== Xenopus tropicalis EIF3C – Eukaryotic translation initiation factor 3 subunit C ==

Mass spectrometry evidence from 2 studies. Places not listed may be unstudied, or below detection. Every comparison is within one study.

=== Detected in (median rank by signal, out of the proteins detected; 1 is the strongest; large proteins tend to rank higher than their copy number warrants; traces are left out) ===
- embryo  no. 210 of 1900 (1 study)
- toe tip with claw  no. 440 of 2100 (1 study)
- toe tip  no. 840 of 2300 (1 study)
- back skin  no. 800 of 2100 (1 study)

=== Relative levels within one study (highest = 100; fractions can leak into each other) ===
- toe tip with claw 100, toe tip 28, back skin 27

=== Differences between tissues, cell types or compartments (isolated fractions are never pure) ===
- Xenopus tropicalis | clawed inner toe tips vs back skin | 2.8× higher (n=3)